## rras2 (RAS-related 2) in Danio rerio

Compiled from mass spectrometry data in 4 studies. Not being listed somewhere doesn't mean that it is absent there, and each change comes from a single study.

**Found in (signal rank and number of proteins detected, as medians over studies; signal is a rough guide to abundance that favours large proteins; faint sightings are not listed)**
ventricle  rank 900 of 5000 (1 study)
heart atrium  rank 380 of 830 (1 study)
atrium  rank 1100 of 5300 (1 study)
endothelial cells  rank 900 of 2000 (1 study)
larval trunk  rank 4500 of 6800 (1 study)